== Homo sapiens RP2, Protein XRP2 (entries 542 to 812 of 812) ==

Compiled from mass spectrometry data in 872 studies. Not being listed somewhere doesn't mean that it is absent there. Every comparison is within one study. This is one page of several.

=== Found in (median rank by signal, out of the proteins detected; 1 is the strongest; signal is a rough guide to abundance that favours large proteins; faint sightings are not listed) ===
cardiac organoids — #4400 of 6600 (1 study)
lymphoma cell lines — #5400 of 9100 (1 study)
trophectoderm-like cells — #5400 of 8600 (1 study)
JJN-3 cells — #5500 of 8400 (1 study)

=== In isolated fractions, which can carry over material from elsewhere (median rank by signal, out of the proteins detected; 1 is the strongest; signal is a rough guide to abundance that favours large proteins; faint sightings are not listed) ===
PLB-985 cells, extracellular vesicles (Homo sapiens with Aspergillus fumigatus) — #64 of 1500 (1 study)
PLB-985 cells, extracellular vesicles — #83 of 1500 (1 study)
PANC-1 cells, extracellular vesicles — #110 of 2500 (1 study)
P493-6 cells, membranes — #160 of 2700 (1 study)
MOLM-14 cells, extracellular vesicles — #260 of 2800 (1 study)
dermal fibroblasts, extracellular matrix — #200 of 1400 (1 study)
brain white matter, myelin — #400 of 4600 (1 study)
ARPE-19 cells, early endosomes — #310 of 2600 (1 study)
amniotic fluid, extracellular vesicles — #360 of 3400 (1 study)
Expi293F cells, extracellular vesicles — #350 of 2900 (1 study)
COLO 205 cells, extracellular vesicles — #310 of 2100 (1 study)
LAPC-4 cells, extracellular vesicles — #520 of 5600 (1 study)
red blood cells, membranes — #240 of 1100 (1 study)
PC-3 cells, extracellular vesicles — #230 of 1000 (1 study)
MDA-MB-231 cells, extracellular vesicles — #250 of 1200 (3 studies, 220 to 280)
ascites, extracellular vesicles — #440 of 2900 (1 study)
spinal cord, synaptoneurosomes — #600 of 5500 (1 study)
ARPE-19 cells, extracellular vesicles — #350 of 1700 (1 study)
MCF10A cells, extracellular vesicles — #400 of 2100 (1 study)
appendix, lysosome-enriched fraction — #400 of 2100 (1 study)
NLF cells, plasma membrane — #580 of 4300 (1 study)
ARPE-19 cells, late endosomes — #440 of 2400 (1 study)
SW480 cells, extracellular vesicles — #420 of 2000 (1 study)
neuroblastoma xenograft, plasma membrane — #620 of 4300 (1 study)
NB-EBC1 cells, plasma membrane — #670 of 5000 (1 study)
HEK293T cells, extracellular vesicles — #550 of 3400 (2 studies, 390 to 720)
SH-SY5Y cells, plasma membrane — #660 of 4600 (1 study)
HT-29 cells, extracellular vesicles — #470 of 2300 (1 study)
iPSC-derived astrocytes, extracellular vesicles — #600 of 3600 (1 study)
A549 cells, early endosomes (Homo sapiens with Influenza A virus) — #860 of 7400 (1 study)
Jurkat cells, extracellular vesicles — #640 of 4100 (2 studies, 540 to 740)
A549 cells, late endosomes (Homo sapiens with Influenza A virus) — #850 of 7200 (1 study)
brain microvascular endothelial cells, extracellular vesicles — #400 of 1500 (1 study)
vascular smooth muscle cells, extracellular vesicles — #660 of 3900 (1 study)
MHCCLM3 cells, extracellular vesicles — #430 of 1500 (1 study)
C91/PL cells, virions (Homo sapiens with Human T-lymphotropic virus 1) — #520 of 2100 (1 study)
iPSC-derived astrocytes, extracellular vesicles (Homo sapiens with JC polyomavirus) — #680 of 3600 (1 study)
Caco-2 cells, extracellular vesicles — #480 of 1700 (1 study)
bronchial epithelial cells, mucus — #750 of 4000 (1 study)
SK-N-AS cells, plasma membrane — #810 of 4400 (1 study)
trophectoderm stem cells, extracellular vesicles — #580 of 2300 (1 study)
nasal epithelial cells, mucus — #800 of 4000 (1 study)
LoVo cells, extracellular vesicles — #580 of 2000 (1 study)
NBL-S cells, plasma membrane — #920 of 4800 (1 study)
DOK cells, migrasomes — #630 of 2300 (1 study)
HEK293 cells, mitochondria — #1100 of 7000 (2 studies, 940 to 1300)
SK-N-BE(2)-C cells, plasma membrane — #940 of 4900 (1 study)
HEK293T cells, lysosomes — #800 of 2700 (1 study)
Kelly cells, plasma membrane — #890 of 3400 (1 study)
HCT116 cells, membranes — #1000 of 3800 (1 study)
glioblastoma cells, mitochondria-associated membranes — #1500 of 7500 (1 study)
MDA-MB-231 cells, membranes — #1100 of 4300 (1 study)
foreskin fibroblasts, nucleus — #1200 of 4500 (1 study)
white matter, extracellular vesicles — #1000 of 3500 (1 study)
IMR-90 cells, soluble fraction — #1500 of 7100 (1 study)
Huh7 cells, nucleus — #1200 of 4200 (1 study)
IMR-90 cells, insoluble fraction — #1700 of 7300 (1 study)
IMR-5 cells, plasma membrane — #1300 of 4500 (1 study)
engineered vascular tissue, soluble extract — #2100 of 8100 (1 study)
engineered vascular tissue, ECM-enriched extract (guanidine) — #2200 of 7800 (1 study)

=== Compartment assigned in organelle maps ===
plasma membrane — U2OS cells, Flp-In 293 cells, MRC-5 cells, fibroblasts, HFFF2 cells, HEK293 cells, SGBS adipocytes, SGBS preadipocytes, THP-1 cells, iNeurons, CFBE41o- cells, A549 cells

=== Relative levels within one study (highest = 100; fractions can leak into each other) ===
HBMEC/ciB cells plasma membrane 100, hCMEC/D3 cells plasma membrane 78, HBMEC/ciB cells crude membranes 51, hCMEC/D3 cells crude membranes 43
BT-549 cells 100, HCC1954 cells 87, SK-BR-3 cells 62, HCC1569 cells 56, down to HCC70 cells 33
T47D cells 100, SUM149PT cells 92, MDA-MB-157 cells 85, HCC1419 cells 84, down to MCF7 cells 42
BT-549 cells 100, MDA-MB-231 cells 94, MDA-MB-468 cells 69, SUM185PE cells 67, down to HCC2157 cells 26
Kupffer cells 100, hepatic stellate cells 22, liver sinusoidal endothelial cells 17, hepatocytes 7
foreskin fibroblasts 100, embryoid bodies 53, induced pluripotent stem cells 51
HT-29 cells 100, RKO cells 39, induced pluripotent stem cells 38
embryoid bodies 100, embryonic stem cells 51, foreskin fibroblasts 43
SKM-1 cells 100, NB4 cells 79, MM6 cells 79, Mono-Mac-6 cells 76, down to KG-1a cells 15
RPMI-7951 cells 100, SH-4 cells 56, G-361 cells 42, SK-MEL-3 cells 41, down to A375 cells 19
Kasumi-10 cells 100, COG-LL-394h cells 69, NALM-16 cells 61, COG-LL-402h cells 61, down to COG-LL-356h cells 24
KYSE-270 cells 100, SU.86.86 cells 62, COR-L24 cells 55, TT cells 32
Caco-2 cells membranes 100, SK-BR-3 cells membranes 31, PNT2 cells membranes 21
HUVEC 100, iPSC-derived endothelial cells 61, induced pluripotent stem cells 27
fractions of trophectoderm stem cells: extracellular vesicles 100, whole 5
Jurkat cells 100, CAL-33 cells 61, SK-N-AS cells 50, HEK293T cells 50
stromal vascular fraction 100, white adipose tissue 51, adipocytes 42
HuH-6 cells 100, SNU-387 cells 50, Huh7 cells 37, PLC/PRF/5 cells 37, down to HLE cells 11
NCI-H1975 cells 100, A431 cells 73, Jurkat cells 72, SK-MEL-147 cells 59, down to K562 cells 24
PANC-1 cells 100, Panc 10.05 cells 79, MIA PaCa-2 cells 68, SW1990 cells 56, down to HPAC cells 12
Huh-6 cells 100, SNU-387 cells 50, Huh7 cells 37, PLC/PRF/5 cells 37, down to HLE cells 11
GIN31 cells 100, astrocytes 23, GIN8 cells 18, GIN28 cells 9
GIN31 cells membranes 100, GIN8 cells membranes 38, astrocytes membranes 36, GIN28 cells membranes 29
JHOC-5 cells 100, SK-OV-3 cells 97, ES-2 cells 88, IGROV1 cells 68, down to OVSAHO cells 30
NOMO-1 cells 100, MOLM-16 cells 54, K562 cells 14
fractions of MDA-MB-231 cells: large extracellular vesicles 100, small extracellular vesicles 75, motile vesicles 61, blebbisomes 38

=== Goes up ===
PR8 wild-type influenza A virus infection vs mock, in human A549 cells: 1.5x (n=6)
RTCB knockout vs non-targeting control, both pre-treated with interferon alpha, in human A549 lung adenocarcinoma cells pre-treated with interferon alpha: quantified only in RTCB KO (n=4)
PRDX6 knockdown vs control siRNA, both with 4 Gy ionizing radiation, in human A549 lung carcinoma cells: quantified only in PRDX6 KD + radiation (n=3)
term vs second trimester gestation, in extracellular vesicles isolated from human amniotic fluid: 1.6x (n=6)
osteogenic induction for 14 days vs growth medium (day 0), mock control cells, in human ASC/TERT1 adipose-derived mesenchymal stem cells carrying an empty vector: 2.2x (n=3)
24 h after induction vs uninduced, both DMSO vehicle, in chromatin fraction of human BLaER1 cells: 2.9x (n=3)
BT-549 triple-negative breast cancer cells vs non-tumorigenic MCF-10A cells, in human BT-549 breast cancer cells vs human MCF-10A breast epithelial cells: 9.6x (n=9)
day 43 vs day 0 of differentiation, in human cerebral organoids derived from stem cells: 1.3x (n=4)
day 70 vs day 0 of differentiation, in human cerebral organoids derived from stem cells: 1.6x (n=4)
day 120 vs day 0 of differentiation, in human cerebral organoids derived from stem cells: 1.7x (n=4)
differentiated cells vs stem cells, in differentiated epithelial cells of human colon organoids grown in vitro vs stem cells of human colon organoids grown in vitro: 1.9x (n=3)
interferon gamma (600 ng/ml, 48 h) vs DMSO vehicle control, in colorectal cancer patient-derived organoid cells expanded in culture: 1.4x (n=3)
cortical organoids (IDMA medium) vs undifferentiated iPSCs, in 10-week cortical organoids differentiated from human induced pluripotent stem cells vs human induced pluripotent stem cells (UCLiOO017-A-1 line): 2.4x (n=3)
covalent PIN1 inhibitor CL71 vs DMSO, in cultured human cells: 1.3x (n=2)
STM METTL3 inhibitor vs DMSO, in cultured human cells: 1.3x (n=4)
30 days of differentiation vs undifferentiated stem cells, in human neocortex-derived neuroepithelial stem cell cultures: 2.3x (n=3)
60 days of differentiation vs undifferentiated stem cells, in human neocortex-derived neuroepithelial stem cell cultures: 3.7x (n=3)
90 days of differentiation vs undifferentiated stem cells, in human neocortex-derived neuroepithelial stem cell cultures: 3.2x (n=3)
120 days of differentiation vs undifferentiated stem cells, in human neocortex-derived neuroepithelial stem cell cultures: 3.3x (n=2)
embryoid body differentiation vs undifferentiated stem cells, in embryoid bodies differentiated from human HS980 embryonic stem cells vs human HS980 embryonic stem cells: 1.9x (n=3)
neoplastic parenchyma vs histologically healthy acinar parenchyma, in microdissected parenchymal regions of pancreas from pancreatic ductal adenocarcinoma patients: 2.6x (n=9)
USP18 knockout vs wild type, both treated with IFN, in human HAP1 cells: 1.7x (n=3)
gefitinib-resistant HCC827/GR vs parental HCC827, in human HCC827 lung adenocarcinoma cells: 2.4x (n=3)
MRPS27 knockout vs wild type, in human HEK293 cells: 3.6x (n=4)
MRPS31 knockout vs wild type, in human HEK293 cells: 2.7x (n=4)
MG132 vs DMSO in complete medium, in human HEK293T cells: 2.3x (n=4)
14 days on 2D polystyrene vs day 0, in CD34-positive hematopoietic stem cells from mobilized peripheral blood of healthy donors, expanded in vitro: 1.7x (n=4)
14 days on 3D PDMS scaffolds vs day 0, in CD34-positive hematopoietic stem cells from mobilized peripheral blood of healthy donors, expanded in vitro: 1.6x (n=4)
HCMV infection (48 h) vs mock, in wild-type cells, in human HFF-1 foreskin fibroblasts: 1.7x (n=4)
MVA infection with cytosine arabinoside (18 h) vs mock-infected, in human HFFF-TERT telomerase-immortalised foreskin fibroblasts: 1.5x (n=2)
heat-inactivated MVA (18 h) vs mock-infected, in human HFFF-TERT telomerase-immortalised foreskin fibroblasts: 1.7x (n=2)
Torin2 (24 h) vs DMSO, in human HMC3 microglial cells: 1.7x (n=3)
miR-940 overexpression vs control pre-miR transfection, in human HT-1080 fibrosarcoma cells: 2x (n=4)
induced hepatocytes vs iPSCs, both control, in induced hepatocytes differentiated from human iPSCs in culture vs human induced pluripotent stem cells: 2.2x (n=5)
Ngn2-induced neurons (18 days) vs hiPSCs, in human hiPSC-derived Ngn2-induced neurons vs human hiPSCs: 3.1x (n=2)
differentiation time point 10 vs time point 1, in human iPSC-derived NGN2-induced glutamatergic neurons: 4x (n=2)
day 6 vs day 0 of neuronal differentiation, in H9 human embryonic stem cells differentiating into induced neurons by NGN2 induction: 1.6x (n=2)
day 8 vs day 0 of neuronal differentiation, in H9 human embryonic stem cells differentiating into induced neurons by NGN2 induction: 2.3x (n=2)
day 10 vs day 0 of neuronal differentiation, in H9 human embryonic stem cells differentiating into induced neurons by NGN2 induction: 2.8x (n=2)
day 12 vs day 0 of neuronal differentiation, in H9 human embryonic stem cells differentiating into induced neurons by NGN2 induction: 2.6x (n=2)
day 7 of neuronal induction vs undifferentiated iPSCs, in human iPSC-derived cells carrying doxycycline-inducible NGN2, cultured feeder-free: 2.5x (n=3)
day 14 of neuronal induction vs undifferentiated iPSCs, in human iPSC-derived cells carrying doxycycline-inducible NGN2, cultured feeder-free: 2.2x (n=3)
iPSC-derived endothelial cells (day 21) vs undifferentiated iPSCs, in human iPSC-derived endothelial cells vs human induced pluripotent stem cells: 2.3x (n=3)
day 17 of differentiation vs day 0, in human induced pluripotent stem cells differentiated into keratinocytes in culture: 2.8x (n=5)
day 3 of neuronal differentiation vs undifferentiated iPSCs, in human KOLF2.1J iPSCs differentiated into neurons in culture: 1.6x (n=5)
day 7 of neuronal differentiation vs undifferentiated iPSCs, in human KOLF2.1J iPSCs differentiated into neurons in culture: 2.4x (n=5)
day 10 of neuronal differentiation vs undifferentiated iPSCs, in human KOLF2.1J iPSCs differentiated into neurons in culture: 1.9x (n=5)
day 14 of neuronal differentiation vs undifferentiated iPSCs, in human KOLF2.1J iPSCs differentiated into neurons in culture: 1.9x (n=5)
day 28 of neuronal differentiation vs undifferentiated iPSCs, in human KOLF2.1J iPSCs differentiated into neurons in culture: 2.2x (n=5)
day 5 vs day 3 of doxycycline-induced NGN3 differentiation, in human NGN3-inducible iPSC-derived neurons (NGN3m line) differentiated in culture: 2.1x (n=3)
day 4 of differentiation vs day 0 iPSCs, in human Ff-I01 iPSCs differentiated into hepatocyte-like cells in 2D culture: 2x (n=2)
day 7 of differentiation vs day 0 iPSCs, in human Ff-I01 iPSCs differentiated into hepatocyte-like cells in 2D culture: 2.8x (n=3)
day 9 of differentiation vs day 0 iPSCs, in human Ff-I01 iPSCs differentiated into hepatocyte-like cells in 2D culture: 2.5x (n=3)
day 11 of differentiation vs day 0 iPSCs, in human Ff-I01 iPSCs differentiated into hepatocyte-like cells in 2D culture: 2.2x (n=3); this study has 3 more such comparisons
basal-out suspension culture vs Matrigel culture, both in differentiation medium for 6 days, in human jejunal enteroids derived from adult stem cells: 3x (n=4)
apical-out suspension culture vs Matrigel culture, both in differentiation medium for 6 days, in human jejunal enteroids derived from adult stem cells: 2.5x (n=4)
PUM2 siRNA vs non-targeting siRNA, in human KGN granulosa tumor cells: 1.6x (n=3)
day 15 of differentiation vs day 0, wild type, in human LUHMES cells differentiated towards neurons in culture: 3.6x (n=3)
TGF-β1 (10 days) vs untreated, in human MCF10A cells: 1.3x (n=2)
co-culture with neural progenitor cells vs spheroids alone, in human MCF-7 breast cancer cells FACS-sorted from 3D spheroids: 1.5x (n=4)
STARD7 shRNA knockdown vs control shRNA, in human MCF7 breast cancer cells: 2.5x (n=3)
long-term estrogen-deprived (LTED) vs parental, both serum-starved and unstimulated, in human MCF7 breast cancer cells: 1.8x (n=3)
long-term estrogen-deprived (LTED) cells in their own estrogen-free medium vs parental cells in normal medium, in human MCF7 breast cancer cells: 2x (n=3)
long-term estrogen deprivation vs parental regular medium, in human MCF7 breast cancer cells: 1.8x (n=3)
CD44 siRNA knockdown vs control, in human MDA-MB-231 breast cancer cells: 1.3x (n=3)
palbociclib (7 days) vs DMSO, in serum-containing medium, in human MDA-MB-231 breast cancer cells: 1.7x (n=2)
palbociclib (7 days) vs DMSO, serum-free medium for the last 24 h, in human MDA-MB-231 breast cancer cells: 1.4x (n=3)
MDA-MB-231 triple-negative breast cancer cells vs non-tumorigenic MCF-10A cells, in human MDA-MB-231 breast cancer cells vs human MCF-10A breast epithelial cells: 12x (n=9)
LPS (100 ng/ml, 4 h) vs unstimulated, in CD14+ monocytes purified from human peripheral blood and cultured 4 h in RPMI with 5% FCS: 2x (n=5)
RMC-7977 (168 h) vs DMSO, in human PANC-1 pancreatic cancer cells: 1.9x (n=3)
day 59 duct-like organoids vs day 13 pancreatic progenitors, in pancreatic cells differentiated in vitro from human embryonic stem cell line HUES8: 1.5x (n=3)
500 nM brequinar (7 days) vs DMSO, in human PaTu-8902 pancreatic cancer cells: 1.6x (n=3)
5 uM brequinar (7 days) vs DMSO, in human PaTu-8902 pancreatic cancer cells: 1.5x (n=3)
5 uM brequinar (24 h) vs DMSO, in human PaTu-8988T pancreatic cancer cells: 1.3x (n=3)
day 3 vs day 0 of neuronal induction, 2D culture, in human ReNcell neural stem cells differentiated into neurons: 1.7x (n=2)
day 8 vs day 0 of neuronal induction, 2D culture, in human ReNcell neural stem cells differentiated into neurons: 2.3x (n=2)
day 18 vs day 0 of neuronal induction, 2D culture, in human ReNcell neural stem cells differentiated into neurons: 1.8x (n=2)
FT671 vs DMSO, undifferentiated, in human SH-SY5Y neuroblastoma cells: 1.9x (n=3)
retinoic acid in 10% FBS for 6 days vs undifferentiated, in human SH-SY5Y neuroblastoma cells: 1.7x (n=3)
retinoic acid in 3% FBS for 6 days vs undifferentiated, in human SH-SY5Y neuroblastoma cells: 1.5x (n=3)
differentiation for 10 days vs undifferentiated, wild type, in human SH-SY5Y neuroblastoma cells: 1.5x (n=3)
2 days after wounding vs 1 day after wounding, in full-thickness skin biopsies from leg wounds of healthy older adults: 1.8x (n=14)
7 days after wounding vs 1 day after wounding, in full-thickness skin biopsies from leg wounds of healthy older adults: 1.5x (n=14)
periprosthetic joint infection vs non-infectious arthroplasty failure, in sonicate fluid from arthroplasty components removed at revision surgery from people: 2.2x (n=24)
4 days vs 0 min of differentiation, in human pluripotent stem cells differentiating into cerebral organoids: 1.3x (n=4)
8 days vs 0 min of differentiation, in human pluripotent stem cells differentiating into cerebral organoids: 1.6x (n=4)
MZ1-resistant vs parental, in human SUM159 breast cancer cells: 1.5x (n=4)
MVA infection (12 h) vs mock-infected (12 h), in PMA-differentiated human THP-1 macrophages: 1.3x (n=2)
chloroquine vs untreated, in small extracellular vesicles from human triple-negative breast cancer cells: 1.3x (n=3)
prostratin vs untreated, in human U1 promonocytic cells latently infected with HIV-1: 1.4x (n=3)
TA shRNA knockdown vs no knockdown, both with doxycycline for 9 days, in human WaGa Merkel cell carcinoma cells: 1.6x (n=3)

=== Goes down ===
22Rv1 prostate cancer cells vs benign RWPE-1 cells, both in MEM, in human 22Rv1 prostate cancer cells vs human RWPE-1 benign prostate epithelial cells: 1.9x (n=3)
gemcitabine (20 nM, 24 h) vs untreated, in human A375 melanoma cells: 1.7x (n=3)
SARS-CoV-2 infection vs mock, in primary human brain astrocytes cultured from healthy cortical tissue: 1.4x (n=3)
EBV infection (2 days) vs uninfected, in primary B cells isolated from human peripheral blood and cultured: 1.3x (n=3)
EBV infection (4 days) vs uninfected, in primary B cells isolated from human peripheral blood and cultured: 1.9x (n=3)
EBV infection (7 days) vs uninfected, in primary B cells isolated from human peripheral blood and cultured: 2.5x (n=3)
EBV infection (14 days) vs uninfected, in primary B cells isolated from human peripheral blood and cultured: 3x (n=3)
EBV infection (28 days) vs uninfected, in primary B cells isolated from human peripheral blood and cultured: 3.3x (n=3)
bone marrow (immature) reticulocytes vs circulating reticulocytes, in human bone marrow reticulocytes vs human circulating reticulocytes isolated from peripheral blood: quantified only in circulating reticulocytes (n=4)
STIL vs FOXJ1-negative epithelium, in laser-microdissected epithelial cells from human fallopian tube lesions and high-grade serous carcinoma: 1.6x (n=8)
invasive carcinoma vs FOXJ1-negative epithelium, in laser-microdissected epithelial cells from human fallopian tube lesions and high-grade serous carcinoma: 1.8x (n=6)
MARCHF6 knockout vs non-targeting control, in human HEK293T cells: 1.5x (n=3)
HNF4A DNA-binding domain deletion vs wild type, at day 16, in immature hepatocytes (day 16 of differentiation) derived from human embryonic stem cells: 1.6x (n=4)
iPSC 201B7 vs parental dermal fibroblasts, in human induced pluripotent stem cells 201B7 vs human dermal fibroblasts HDF1388 in culture: 2.3x (n=3)
TNFα and IL-1β stimulation (14 days) vs unstimulated, in small extracellular vesicles from the supernatant of human iPSC-derived astrocytes: 1.7x (n=5)
chronic BRAF-inhibitor resistant vs parental, both DMSO-treated, in human K029A melanoma cells: 1.5x (n=3)
pitavastatin plus GGPP vs pitavastatin alone, in BRAF-inhibitor resistant cells, in human K029A melanoma cells: 1.4x (n=3)
imatinib-resistant ImR vs parental K562, both drug-free, in human K562 chronic myeloid leukemia cells and their imatinib-resistant derivative ImR: 1.6x (n=4)
differentiation day 4 (96 h) vs proliferating myoblasts (day -1), in immortalized human KM155C25 skeletal muscle satellite cells: 1.4x (n=3)
LNCaP prostate cancer cells vs benign RWPE-1 cells, both in MEM, in human LNCaP prostate cancer cells vs human RWPE-1 benign prostate epithelial cells: 1.6x (n=3)
A-83-01 vs no inhibitor, both with TGFb, in human LX2 hepatic stellate cells: 1.6x (n=3)
IGF1 supplementation vs none, day 5 of differentiation, in primary human myotubes differentiated in culture from skeletal muscle myoblasts in serum-free medium: 1.6x (n=4)
IGF1 supplementation vs none, day 7 of differentiation, in primary human myotubes differentiated in culture from skeletal muscle myoblasts in serum-free medium: 1.6x (n=4)
IGF1 supplementation vs none, day 8 of differentiation, in primary human myotubes differentiated in culture from skeletal muscle myoblasts in serum-free medium: 1.8x (n=4)
IGF1 supplementation vs none, day 9 of differentiation, in primary human myotubes differentiated in culture from skeletal muscle myoblasts in serum-free medium: 1.7x (n=4); this study has 2 more such comparisons
long-term zinc treatment vs untreated, in human PC-3 prostate cancer cells: 2.2x (n=3)
12 h after enzymatic dissociation vs undissociated monolayer, in human induced pluripotent stem cell-derived retinal pigment epithelium monolayers: 2.5x (n=3)
48 h after enzymatic dissociation vs undissociated monolayer, in human induced pluripotent stem cell-derived retinal pigment epithelium monolayers: 1.5x (n=3)
VZV infection (22 h) vs uninfected, in human SK-N-BE2 neuroblastoma cells: 1.6x (n=4)
primary ciliary dyskinesia vs cystic fibrosis before therapy, in sputum of adults and adolescents: 1.8x (n=29)
TBXT-inhibiting DARPin D4 vs control DARPin E3_5, both with non-targeting sgRNA, in human UM-Chor1 chordoma cells expressing Cas9: 1.5x (n=3)
etoposide-resistant WERI-ETOR vs parental WERI-RB1, in human WERI-RB1 retinoblastoma cells: 1.9x (n=5)

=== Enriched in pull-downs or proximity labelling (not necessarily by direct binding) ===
wild-type KRAS PhastID pull-down vs no-bait control, in PhastID proximity-labeling streptavidin pull-downs from human A549 cells: 59x (n=3)
KRAS G12C PhastID pull-down vs no-bait control, in PhastID proximity-labeling streptavidin pull-downs from human A549 cells: 42x (n=3)
KRAS G12D PhastID pull-down vs no-bait control, in PhastID proximity-labeling streptavidin pull-downs from human A549 cells: 33x (n=3)
KRAS G12V PhastID pull-down vs no-bait control, in PhastID proximity-labeling streptavidin pull-downs from human A549 cells: 12x (n=3)
CD9-TurboID vs cytosolic TurboID, 60 min biotin, in streptavidin pull-downs of biotinylated proteins from CD9-knockout human A549 lung epithelial cells: quantified only in CD9 uninfected 60 min (n=3)
APEX2-CFTR WT pull-down vs non-transfected cells, in streptavidin pull-downs of biotinylated proteins from human HEK293 cells: quantified only in APEX2-CFTR WT (n=3)
LYN-miniTurbo pull-down vs GFP-miniTurbo, both DMSO, in streptavidin pull-downs of miniTurbo proximity labelling in human Flp-In T-REx 293 cells: 7.1x (n=3)
with hydroxylamine vs without hydroxylamine, in acyl-biotin exchange pull-downs from human HEK293T cells: 23x (n=2)
alk-16 labelling vs DMSO, both hydroxylamine eluted, in click chemistry streptavidin pull-downs (hydroxylamine eluted) from human HEK293T cells: quantified only in alk-16 (n=3)
anti-AAK1 IP from wild-type vs AAK1 knockout cells, in anti-AAK1 immunoprecipitates from human hTERT RPE1 cells: 4.8x (n=4)

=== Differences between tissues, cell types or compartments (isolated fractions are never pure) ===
primary adipocytes vs stromal vascular fraction, in Homo sapiens: 2.3x lower (n=7)
density fraction 4 (endo-lysosomal-enriched EVs) vs fraction 1 (plasma membrane-enriched EVs), in extracellular vesicles isolated by density gradient from postmortem brain tissue of individuals with Alzheimer's disease: 1.8x lower (n=8)
density fraction 8 vs fraction 1, in extracellular vesicles isolated by density gradient from postmortem brain tissue of individuals with Alzheimer's disease: 3.6x lower (n=5)
immune-enriched vs tumor-enriched cellular neighborhood, in archival FFPE triple-negative breast cancer tissue, laser-microdissected cellular neighborhoods: 4.7x higher (n=4)
P1 subpopulation vs unfractionated bulk sEVs, in Homo sapiens cardiac progenitor cells extracellular vesicles: 3.8x higher (n=4)
membrane/organelle fraction vs cytosol, resting cells, in Homo sapiens CD4+ T cells: 4.3x higher (n=3)
isolated cerebral vessels vs bulk cortical tissue, in cortical brain tissue of healthy adult humans: 2.6x higher (n=4)
non-vesicular fraction vs small EVs, in conditioned medium of human DiFi colorectal cancer cells grown in a 3D hollow-fiber bioreactor: quantified only in Small EVs (n=4)
fibroblastic foci vs IPF alveoli, in laser-capture microdissected formalin-fixed lung tissue from humans: 1.9x higher (n=12)
fibroblasts vs iPSCs, in Homo sapiens: 1.9x higher (n=3)
foreskin fibroblasts vs H9 embryonic stem cells, in Homo sapiens: 1.5x higher (n=3)
nuclear vs cytoplasmic fraction, mock-infected, in Homo sapiens foreskin fibroblasts: 4.7x higher (n=3)
plasma membrane vs crude membrane in HBMEC/ciB cells, in Homo sapiens HBMEC/ciB cells: 1.9x higher (n=3)
plasma membrane vs crude membrane in hCMEC/D3 cells, in Homo sapiens hCMEC/D3 cells: 1.7x higher (n=3)
HCT116 vs HCT15 cells, both with BSA vehicle, in Homo sapiens: 2x lower (n=6)
plasma membrane vs whole cell lysate, in Homo sapiens HEK293 cells: 27x higher (n=3)
nuclear fraction vs cytoplasmic fraction, in Homo sapiens HEK293F cells: 3.1x higher (n=4)
microsomes vs cell lysate, in human HEK293T cells expressing cleavable epitope-tagged REEP5: 1.7x higher (n=3)
hepatic stellate cells vs hepatocytes, in Homo sapiens: 3.3x higher (n=3)
HepG2 cells vs PH5CH hepatocytes, in Homo sapiens: 1.7x lower (n=3)
HLE cells vs PH5CH hepatocytes, in Homo sapiens: 1.6x lower (n=3)
HT-29 cells vs iPSCs, in Homo sapiens: 2.6x higher (n=3)
HUVECs vs iPSCs, in Homo sapiens: 3.7x higher (n=3)
30,000 g pellet vs 10,000 g pellet, in extracellular vesicles from conditioned medium of human Jurkat cells: 3.6x higher (n=3)
100,000 g pellet vs 10,000 g pellet, in extracellular vesicles from conditioned medium of human Jurkat cells: 4.2x higher (n=3)
liver sinusoidal endothelial cells vs hepatocytes, in Homo sapiens: 2.4x higher (n=3)
low-density vs normal-density neutrophils, both from G-CSF-treated donors, in Homo sapiens: 1.8x lower (n=6)
hSYN1::dTomato+ neurons vs SOX2::EGFP+ progenitors at day 40, in Homo sapiens: 2x lower (n=3)
hSYN1::dTomato+ neurons vs SOX2::EGFP+ progenitors at day 60, in Homo sapiens: 2.2x lower (n=3)
hSYN1::dTomato+ neurons vs SOX2::EGFP+ progenitors at day 90, in Homo sapiens: 2.2x lower (n=3)
hSYN1::dTomato+ neurons vs SOX2::EGFP+ progenitors at day 120, in Homo sapiens: 1.8x lower (n=3)
skull vs vertebra, in Homo sapiens: 1.7x lower (n=15)
small extracellular vesicles vs cell lysate, in human SW480 colorectal cancer cells: 26x higher (n=3)
large extracellular vesicles vs cell lysate, in human SW480 colorectal cancer cells: 19x higher (n=3)
small membrane-bound remnants vs cell lysate, in human SW480 colorectal cancer cells: 6.2x higher (n=3)
small extracellular vesicles vs cell lysate, in human SW620 colorectal cancer cells: 23x higher (n=3)
large extracellular vesicles vs cell lysate, in human SW620 colorectal cancer cells: 22x higher (n=3)
small membrane-bound remnants vs cell lysate, in human SW620 colorectal cancer cells: 12x higher (n=3)
extracellular vesicles vs whole cell lysate, in Homo sapiens trophectoderm stem cells: 20x higher (n=6)
whole adipose tissue vs stromal vascular fraction, in Homo sapiens: 1.9x lower (n=7)
white matter vs cortex in control brain, in laser-microdissected formalin-fixed post-mortem human brain tissue: 4.9x higher (n=3)

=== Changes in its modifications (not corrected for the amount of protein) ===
S28 phosphorylation (O75695): 30 min anti-IgM stimulation vs unstimulated, both with DMSO solvent, in human BL-2 Burkitt lymphoma cells: 1.9x higher (n=2)
S28 phosphorylation (O75695): activation for 15 min vs unstimulated, in human Jurkat T cells: 2.2x higher (n=3)
S28 phosphorylation (O75695): activation for 6 h vs unstimulated, in human Jurkat T cells: 2.7x higher (n=3)
S28 phosphorylation (O75695): activation for 18 h vs unstimulated, in human Jurkat T cells: 1.7x higher (n=3)
S28 phosphorylation (O75695): cisplatin for 24 h vs untreated, V5 control cells, in human OVCAR5 ovarian cancer cells: quantified only in V5 untreated (n=4)
S28 phosphorylation (O75695): cisplatin for 24 h vs untreated, V5-CT45 cells, in human OVCAR5 ovarian cancer cells: quantified only in CT45 untreated (n=4)